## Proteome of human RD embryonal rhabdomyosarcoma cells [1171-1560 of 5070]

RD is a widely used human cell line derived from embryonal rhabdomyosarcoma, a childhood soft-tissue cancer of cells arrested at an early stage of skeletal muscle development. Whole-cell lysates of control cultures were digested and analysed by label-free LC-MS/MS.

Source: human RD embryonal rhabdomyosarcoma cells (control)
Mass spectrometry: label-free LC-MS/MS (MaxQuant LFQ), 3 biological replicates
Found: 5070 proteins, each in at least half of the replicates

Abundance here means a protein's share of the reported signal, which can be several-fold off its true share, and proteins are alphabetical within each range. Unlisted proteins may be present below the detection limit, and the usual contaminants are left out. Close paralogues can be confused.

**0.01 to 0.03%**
AAAS (Aladin)
AASS (Alpha-aminoadipic semialdehyde synthase, mitochondrial)
ACADSB (Short/branched chain specific acyl-CoA dehydrogenase, mitochondrial)
ADAM9 (Disintegrin and metalloproteinase domain-containing protein 9)
ADPGK (ADP-dependent glucokinase)
ADSS2 (Adenylosuccinate synthetase isozyme 2)
AGK (Acylglycerol kinase, mitochondrial)
AIMP1 (Aminoacyl tRNA synthase complex-interacting multifunctional protein 1)
AKAP12 (A-kinase anchor protein 12)
AMPD2 (AMP deaminase 2)
ARF4 (ADP-ribosylation factor 4)
ARPC1A (Actin-related protein 2/3 complex subunit 1A)
ATP13A1 (Endoplasmic reticulum transmembrane helix translocase)
ATP5F1D (ATP synthase F(1) complex subunit delta, mitochondrial)
B2M (Beta-2-microglobulin)
BCAT2 (Branched-chain-amino-acid aminotransferase, mitochondrial)
BOP1 (Ribosome biogenesis protein BOP1)
BRD4 (Bromodomain-containing protein 4)
BTF3 (Transcription factor BTF3)
BUD31 (Protein BUD31 homolog)
CAT (Catalase)
CCDC86 (Coiled-coil domain-containing protein 86)
CFL2 (Cofilin-2)
CHD2 (Chromodomain-helicase-DNA-binding protein 2)
CHERP (Calcium homeostasis endoplasmic reticulum protein)
CLIC4 (Chloride intracellular channel protein 4)
CLPB (Mitochondrial disaggregase)
CLPP (ATP-dependent Clp protease proteolytic subunit, mitochondrial)
CLPTM1 (Putative lipid scramblase CLPTM1)
CLPX (ATP-dependent clpX-like chaperone, mitochondrial)
COA3 (Cytochrome c oxidase assembly factor 3 homolog, mitochondrial)
COA7 (Cytochrome c oxidase assembly factor 7)
COL18A1 (Collagen alpha-1(XVIII) chain)
COPE (Coatomer subunit epsilon)
COPS3 (COP9 signalosome complex subunit 3)
CORO1B (Coronin-1B)
CPOX (Oxygen-dependent coproporphyrinogen-III oxidase, mitochondrial)
CPSF3 (Cleavage and polyadenylation specificity factor subunit 3)
CSTF1 (Cleavage stimulation factor subunit 1)
DCAF13 (DDB1- and CUL4-associated factor 13)
DDX10 (Probable ATP-dependent RNA helicase DDX10)
DDX19A/DDX19B (ATP-dependent RNA helicase DDX19A)
DDX50 (ATP-dependent RNA helicase DDX50)
DDX52 (Probable ATP-dependent RNA helicase DDX52)
DHCR7 (7-dehydrocholesterol reductase)
DNAJA3 (DnaJ homolog subfamily A member 3, mitochondrial)
DNAJB11 (DnaJ homolog subfamily B member 11)
DNAJC11 (DnaJ homolog subfamily C member 11)
DPM1 (Dolichol-phosphate mannosyltransferase subunit 1)
EEA1 (Early endosome antigen 1)
EIF1AX (Eukaryotic translation initiation factor 1A, X-chromosomal)
EIF2AK2 (Interferon-induced, double-stranded RNA-activated protein kinase)
EIF5B (Eukaryotic translation initiation factor 5B)
EMG1 (Ribosomal RNA small subunit methyltransferase NEP1)
ENAH (Protein enabled homolog)
ERAP1 (Endoplasmic reticulum aminopeptidase 1)
ERGIC1 (Endoplasmic reticulum-Golgi intermediate compartment protein 1)
ERGIC3 (Endoplasmic reticulum-Golgi intermediate compartment protein 3)
EXOSC10 (Exosome complex component 10)
FKBP8 (Peptidyl-prolyl cis-trans isomerase FKBP8)
FKBP9 (Peptidyl-prolyl cis-trans isomerase FKBP9)
FLOT1 (Flotillin-1)
GOLGA2 (Golgin subfamily A member 2)
GPT2 (Alanine aminotransferase 2)
GSTM1 (Glutathione S-transferase Mu 1)
GTF3C1 (General transcription factor 3C polypeptide 1)
HMGB3 (High mobility group protein B3)
HPDL (4-hydroxyphenylpyruvate dioxygenase-like protein)
IFI16 (Gamma-interferon-inducible protein 16)
INA (Alpha-internexin)
INTS7 (Integrator complex subunit 7)
ITGA4 (Integrin alpha-4)
ITGAV (Integrin alpha-V)
KLHL42 (Kelch-like protein 42)
KPNA4 (Importin subunit alpha-3)
LAMP2 (Lysosome-associated membrane glycoprotein 2)
LARP1 (La-related protein 1)
LIMA1 (LIM domain and actin-binding protein 1)
LIMS1 (LIM and senescent cell antigen-like-containing domain protein 1)
LRRC47 (Leucine-rich repeat-containing protein 47)
LSM6 (U6 snRNA-associated Sm-like protein LSm6)
LSS (Lanosterol synthase)
LUC7L3 (Luc7-like protein 3)
M6PR (Cation-dependent mannose-6-phosphate receptor)
MAGEA10 (Melanoma-associated antigen 10)
MARCKSL1 (MARCKS-related protein)
MDC1 (Mediator of DNA damage checkpoint protein 1)
METAP2 (Methionine aminopeptidase 2)
MEX3D (RNA-binding protein MEX3D)
MIX23 (Protein MIX23)
MLEC (Malectin)
MOV10 (Helicase MOV-10)
MRPL16 (Large ribosomal subunit protein uL16m)
MRPL19 (Large ribosomal subunit protein bL19m)
MRPL24 (Large ribosomal subunit protein uL24m)
MRPL4 (Large ribosomal subunit protein uL4m)
MRPS18A (Large ribosomal subunit protein mL66)
MRPS2 (Small ribosomal subunit protein uS2m)
MRPS22 (Small ribosomal subunit protein mS22)
MRPS27 (Small ribosomal subunit protein mS27)
MRTO4 (mRNA turnover protein 4 homolog)
MYO1C (Unconventional myosin-Ic)
NCAPD2 (Condensin complex subunit 1)
NDUFAB1 (Acyl carrier protein, mitochondrial)
NDUFAF2 (NADH dehydrogenase [ubiquinone] 1 alpha subcomplex assembly factor 2)
NPM3 (Nucleoplasmin-3)
NSDHL (Sterol-4-alpha-carboxylate 3-dehydrogenase, decarboxylating)
NSFL1C (NSFL1 cofactor p47)
NUP35 (Nucleoporin NUP35)
NUP50 (Nuclear pore complex protein Nup50)
OGT (UDP-N-acetylglucosamine--peptide N-acetylglucosaminyltransferase 110 kDa subunit)
OXA1L (Mitochondrial inner membrane protein OXA1L)
PABPN1/BCL2L2 (Polyadenylate-binding protein 2)
PAK2 (Serine/threonine-protein kinase PAK 2)
PBRM1 (Protein polybromo-1)
PCDH7 (Protocadherin-7)
PDLIM5 (PDZ and LIM domain protein 5)
PDP1 ([Pyruvate dehydrogenase [acetyl-transferring]]-phosphatase 1, mitochondrial)
PEPD (Xaa-Pro dipeptidase)
PFDN5 (Prefoldin subunit 5)
PFDN6 (Prefoldin subunit 6)
PFKM (ATP-dependent 6-phosphofructokinase, muscle type)
PGRMC2 (Membrane-associated progesterone receptor component 2)
PIGT (GPI-anchor transamidase component PIGT)
POLDIP2 (Polymerase delta-interacting protein 2)
PON2 (Serum paraoxonase/arylesterase 2)
PPID (Peptidyl-prolyl cis-trans isomerase D)
PPIG (Peptidyl-prolyl cis-trans isomerase G)
PPP1CA (Serine/threonine-protein phosphatase PP1-alpha catalytic subunit)
PPP3CA (Protein phosphatase 3 catalytic subunit alpha)
PRDX4 (Peroxiredoxin-4)
PREP (Prolyl endopeptidase)
PRKAR1A (cAMP-dependent protein kinase type I-alpha regulatory subunit)
PRKAR2A (cAMP-dependent protein kinase type II-alpha regulatory subunit)
PRMT5 (Protein arginine N-methyltransferase 5)
PRPS2 (Ribose-phosphate pyrophosphokinase 2)
PRRC2C (Protein PRRC2C)
PSMD4 (26S proteasome non-ATPase regulatory subunit 4)
PSMD6 (26S proteasome non-ATPase regulatory subunit 6)
PTGES2 (Prostaglandin E synthase 2)
PYCR2 (Pyrroline-5-carboxylate reductase 2)
RAB13 (Ras-related protein Rab-13)
RAB21 (Ras-related protein Rab-21)
RAB8A (Ras-related protein Rab-8A)
RALA (Ras-related protein Ral-A)
RAVER1 (Ribonucleoprotein PTB-binding 1)
RBM10 (RNA-binding protein 10)
RHOA (Transforming protein RhoA)
RNPEP (Aminopeptidase B)
RO60 (RNA-binding protein RO60)
RPA1 (Replication protein A 70 kDa DNA-binding subunit)
RPL7L1 (Ribosomal protein uL30-like)
RRM1 (Ribonucleoside-diphosphate reductase large subunit)
RRP9 (U3 small nucleolar RNA-interacting protein 2)
RRS1 (Ribosome biogenesis regulatory protein homolog)
SART1 (U4/U6.U5 tri-snRNP-associated protein 1)
SBDS (Ribosome maturation protein SBDS)
SCFD1 (Sec1 family domain-containing protein 1)
SEC24C (Protein transport protein Sec24C)
SLC25A12 (Electrogenic aspartate/glutamate antiporter SLC25A12, mitochondrial)
SLC25A22 (Mitochondrial glutamate carrier 1)
SLK (STE20-like serine/threonine-protein kinase)
SMARCE1 (SWI/SNF-related matrix-associated actin-dependent regulator of chromatin subfamily E member 1)
SORD (Sorbitol dehydrogenase)
SPARC (SPARC)
SRP68 (Signal recognition particle subunit SRP68)
SRRM1 (Serine/arginine repetitive matrix protein 1)
SRSF10 (Serine/arginine-rich splicing factor 10)
TAF15 (TATA-binding protein-associated factor 2N)
TARS2 (Threonine--tRNA ligase, mitochondrial)
TES (Testin)
THOC1 (THO complex subunit 1)
TIMM8B (Mitochondrial import inner membrane translocase subunit Tim8 B)
TMT1B (Thiol S-methyltransferase TMT1B)
TMTC3 (Protein O-mannosyl-transferase TMTC3)
TOP2B (DNA topoisomerase 2-beta)
TPD52L2 (Tumor protein D54)
TPM2 (Tropomyosin beta chain)
TRMT112 (Multifunctional methyltransferase subunit TRM112-like protein)
TSN (Translin)
TUBB6 (Tubulin beta-6 chain)
UBE2I (SUMO-conjugating enzyme UBC9)
UBE2L3 (Ubiquitin-conjugating enzyme E2 L3)
UBTF (Nucleolar transcription factor 1)
UFD1 (Ubiquitin recognition factor in ER-associated degradation protein 1)
UFL1 (E3 UFM1-protein ligase 1)
UGDH (UDP-glucose 6-dehydrogenase)
USO1 (General vesicular transport factor p115)
USP39 (Ubiquitin carboxyl-terminal hydrolase 39)
USP7 (Ubiquitin carboxyl-terminal hydrolase 7)
UTP14A (U3 small nucleolar RNA-associated protein 14 homolog A)
UTRN (Utrophin)
VBP1 (Prefoldin subunit 3)
VPS29 (Vacuolar protein sorting-associated protein 29)
VRK1 (Serine/threonine-protein kinase VRK1)
WBP11 (WW domain-binding protein 11)
WDR12 (Ribosome biogenesis protein WDR12)
WDR36 (WD repeat-containing protein 36)
WDR5 (WD repeat-containing protein 5)
WIZ (Protein Wiz)
XAB2 (Pre-mRNA-splicing factor SYF1)
YARS2 (Tyrosine--tRNA ligase, mitochondrial)
ZC3H14 (Zinc finger CCCH domain-containing protein 14)
ZMPSTE24 (CAAX prenyl protease 1 homolog)

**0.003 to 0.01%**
ABCF1 (ATP-binding cassette sub-family F member 1)
ACOT1/ACOT2 (Acyl-coenzyme A thioesterase 1)
ACOT7 (Cytosolic acyl coenzyme A thioester hydrolase)
ACP1 (Low molecular weight phosphotyrosine protein phosphatase)
ADH5 (Alcohol dehydrogenase class-3)
AP3B1 (AP-3 complex subunit beta-1)
ARHGEF17 (Rho guanine nucleotide exchange factor 17)
ARL6IP5 (PRA1 family protein 3)
ATAD1 (Outer mitochondrial transmembrane helix translocase)
ATP5MK (ATP synthase F(0) complex subunit k, mitochondrial)
ATP5PF (ATP synthase peripheral stalk subunit F6, mitochondrial)
ATP6V1E1 (V-type proton ATPase subunit E 1)
BCAS2 (Pre-mRNA-splicing factor SPF27)
BLMH (Bleomycin hydrolase)
BLTP2 (Bridge-like lipid transfer protein family member 2)
BZW2 (eIF5-mimic protein 1)
CACNA2D1 (Voltage-dependent calcium channel subunit alpha-2/delta-1)
CAPN1 (Calpain-1 catalytic subunit)
CCNB1 (G2/mitotic-specific cyclin-B1)
CHMP4B (Charged multivesicular body protein 4b)
CHP1 (Calcineurin B homologous protein 1)
CNDP2 (Cytosolic non-specific dipeptidase)
CNOT1 (CCR4-NOT transcription complex subunit 1)
COL4A2 (Collagen alpha-2(IV) chain)
COPS4 (COP9 signalosome complex subunit 4)
COX6C (Cytochrome c oxidase subunit 6C)
CPSF2 (Cleavage and polyadenylation specificity factor subunit 2)
CPSF7 (Cleavage and polyadenylation specificity factor subunit 7)
CSNK2A1/CSNK2A3 (Casein kinase II subunit alpha)
CSTF2T (Cleavage stimulation factor subunit 2 tau variant)
CSTF3 (Cleavage stimulation factor subunit 3)
CTCF (Transcriptional repressor CTCF)
DBI (Acyl-CoA-binding protein)
DBNL (Drebrin-like protein)
DBT (Lipoamide acyltransferase component of branched-chain alpha-keto acid dehydrogenase complex, mitochondrial)
DDT/DDTL (D-dopachrome decarboxylase)
DDX24 (ATP-dependent RNA helicase DDX24)
DICER1 (Endoribonuclease Dicer)
DIDO1 (Death-inducer obliterator 1)
DNAJC7 (DnaJ homolog subfamily C member 7)
DOCK7 (Dedicator of cytokinesis protein 7)
DRG1 (Developmentally-regulated GTP-binding protein 1)
DYNC1LI1 (Cytoplasmic dynein 1 light intermediate chain 1)
EDF1 (Endothelial differentiation-related factor 1)
EGFR (Epidermal growth factor receptor)
EHD4 (EH domain-containing protein 4)
EIF3K (Eukaryotic translation initiation factor 3 subunit K)
EIF3M (Eukaryotic translation initiation factor 3 subunit M)
ESD (S-formylglutathione hydrolase)
EWSR1 (RNA-binding protein EWS)
FEN1 (Flap endonuclease 1)
FIS1 (Mitochondrial fission 1 protein)
FKBP1A (Peptidyl-prolyl cis-trans isomerase FKBP1A)
FKBP2 (Peptidyl-prolyl cis-trans isomerase FKBP2)
FNDC3B (Fibronectin type III domain-containing protein 3B)
FZD7 (Frizzled-7)
GALNT7 (N-acetylgalactosaminyltransferase 7)
GATM (Glycine amidinotransferase, mitochondrial)
GCDH (Glutaryl-CoA dehydrogenase, mitochondrial)
GIGYF2 (GRB10-interacting GYF protein 2)
GLRX5 (Glutaredoxin-related protein 5, mitochondrial)
GOLGA3 (Golgin subfamily A member 3)
GOLIM4 (Golgi integral membrane protein 4)
GPX8 (Probable glutathione peroxidase 8)
H2AX (Histone H2AX)
HDGFL2 (Hepatoma-derived growth factor-related protein 2)
HDHD5 (Haloacid dehalogenase-like hydrolase domain-containing 5)
HINT2 (Adenosine 5'-monophosphoramidase HINT2)
HLA-A (HLA class I histocompatibility antigen, A alpha chain)
HMGA1 (High mobility group protein HMG-I/HMG-Y)
HNRNPH2 (Heterogeneous nuclear ribonucleoprotein H2)
IGF2 (Insulin-like growth factor 2)
IGF2BP2 (Insulin-like growth factor 2 mRNA-binding protein 2)
ILK (Scaffold protein ILK)
ILKAP (Integrin-linked kinase-associated serine/threonine phosphatase 2C)
IPO9 (Importin-9)
IVD (Isovaleryl-CoA dehydrogenase, mitochondrial)
KATNAL2 (Katanin p60 ATPase-containing subunit A-like 2)
KRR1 (KRR1 small subunit processome component homolog)
LARS2 (Leucine--tRNA ligase, mitochondrial)
LAS1L (Ribosomal biogenesis protein LAS1L)
MAGED2 (Melanoma-associated antigen D2)
MAN2A1 (Alpha-mannosidase 2)
METAP1 (Methionine aminopeptidase 1)
MGME1 (Mitochondrial genome maintenance exonuclease 1)
MRPL1 (Large ribosomal subunit protein uL1m)
MRPL27 (Large ribosomal subunit protein bL27m)
MRPL38 (Large ribosomal subunit protein mL38)
MRPL43 (Large ribosomal subunit protein mL43)
MRPL46 (Large ribosomal subunit protein mL46)
MRPL47 (Large ribosomal subunit protein uL29m)
MRPS30 (Large ribosomal subunit protein mL65)
MRPS34 (Small ribosomal subunit protein mS34)
MRPS35 (Small ribosomal subunit protein mS35)
MRPS9 (Small ribosomal subunit protein uS9m)
MTCH1 (Mitochondrial carrier homolog 1)
MTX2 (Metaxin-2)
MYG1 (MYG1 exonuclease)
NAMPT (Nicotinamide phosphoribosyltransferase)
NCKAP1 (Nck-associated protein 1)
NDUFA5 (NADH dehydrogenase [ubiquinone] 1 alpha subcomplex subunit 5)
NDUFAF4 (NADH dehydrogenase [ubiquinone] 1 alpha subcomplex assembly factor 4)
NDUFB10 (NADH dehydrogenase [ubiquinone] 1 beta subcomplex subunit 10)
NDUFV1 (NADH dehydrogenase [ubiquinone] flavoprotein 1, mitochondrial)
NIFK (MKI67 FHA domain-interacting nucleolar phosphoprotein)
NIP7 (60S ribosome subunit biogenesis protein NIP7 homolog)
NMT1 (Glycylpeptide N-tetradecanoyltransferase 1)
NOC3L (Nucleolar complex protein 3 homolog)
NOL9 (Polynucleotide 5'-hydroxyl-kinase NOL9)
NOP14 (Nucleolar protein 14)
NOPCHAP1 (NOP protein chaperone 1)
NPTN (Neuroplastin)
NT5DC2 (5'-nucleotidase domain-containing protein 2)
NUP188 (Nucleoporin NUP188)
NUP37 (Nucleoporin Nup37)
NUP85 (Nuclear pore complex protein Nup85)
NUTF2 (Nuclear transport factor 2)
OSBPL8 (Oxysterol-binding protein-related protein 8)
P4HA2 (Prolyl 4-hydroxylase subunit alpha-2)
PAFAH1B3 (Platelet-activating factor acetylhydrolase IB subunit alpha1)
PDAP1 (28 kDa heat- and acid-stable phosphoprotein)
PIGK (GPI-anchor transamidase)
PLAT (Tissue-type plasminogen activator)
PLAU (Urokinase-type plasminogen activator)
PNMA1 (Paraneoplastic antigen Ma1)
PPAN (Suppressor of SWI4 1 homolog)
PPHLN1 (Periphilin-1)
PPP2R2A (Serine/threonine-protein phosphatase 2A 55 kDa regulatory subunit B alpha isoform)
PPP5C (Serine/threonine-protein phosphatase 5)
PRCP (Lysosomal Pro-X carboxypeptidase)
PSMB4 (Proteasome subunit beta type-4)
PSMB7 (Proteasome subunit beta type-7)
PSMD8 (26S proteasome non-ATPase regulatory subunit 8)
PSMD9 (26S proteasome non-ATPase regulatory subunit 9)
PSME3 (Proteasome activator complex subunit 3)
PTCD3 (Small ribosomal subunit protein mS39)
PTK7 (Inactive tyrosine-protein kinase 7)
PTPN1 (Tyrosine-protein phosphatase non-receptor type 1)
PTPN11 (Tyrosine-protein phosphatase non-receptor type 11)
PXDN (Peroxidasin homolog)
RBFOX2 (RNA binding protein fox-1 homolog 2)
RBM22 (Pre-mRNA-splicing factor RBM22)
RER1 (Protein RER1)
RRP1 (Ribosomal RNA processing protein 1 homolog A)
SCAMP3 (Secretory carrier-associated membrane protein 3)
SDF4 (45 kDa calcium-binding protein)
SEC13 (Protein SEC13 homolog)
SEC62 (Translocation protein SEC62)
SEH1L (Nucleoporin SEH1)
SF3B5 (Splicing factor 3B subunit 5)
SGPL1 (Sphingosine-1-phosphate lyase 1)
SLC16A1 (Monocarboxylate transporter 1)
SMPD4 (Sphingomyelin phosphodiesterase 4)
SNX3 (Sorting nexin-3)
SPCS1 (Signal peptidase complex subunit 1)
SPG7 (Mitochondrial inner membrane m-AAA protease component paraplegin)
SRCAP (Helicase SRCAP)
SRP54 (Signal recognition particle subunit SRP54)
STAG2 (Cohesin subunit SA-2)
SUGP2 (SURP and G-patch domain-containing protein 2)
SUMF2 (Inactive C-alpha-formylglycine-generating enzyme 2)
SUPT5H (Transcription elongation factor SPT5)
SUPT6H (Transcription elongation factor SPT6)
SYMPK (Symplekin)
TAMM41 (Phosphatidate cytidylyltransferase, mitochondrial)
TBL3 (Transducin beta-like protein 3)
THOC6 (THO complex subunit 6)
TMEM214 (Transmembrane protein 214)
TOMM7 (Mitochondrial import receptor subunit TOM7 homolog)
TRA2A (Transformer-2 protein homolog alpha)
TRIM25 (E3 ubiquitin/ISG15 ligase TRIM25)
TTN (Titin)
TUBA4A (Tubulin alpha-4A chain)
TUBB8/TUBB8B (Tubulin beta-8 chain)
UBA52 (Ubiquitin-ribosomal protein eL40 fusion protein)
UBA6 (Ubiquitin-like modifier-activating enzyme 6)
UBE2D3/UBE2D2 (Ubiquitin-conjugating enzyme E2 D3)
UGP2 (UTP--glucose-1-phosphate uridylyltransferase)
UQCRQ (Cytochrome b-c1 complex subunit 8)
UTP18 (U3 small nucleolar RNA-associated protein 18 homolog)
UTP4 (U3 small nucleolar RNA-associated protein 4 homolog)
XPO5 (Exportin-5)
XPOT (Exportin-T)
ZC3H15 (Zinc finger CCCH domain-containing protein 15)
ZNF638 (Zinc finger protein 638)
ZRANB2 (Zinc finger Ran-binding domain-containing protein 2)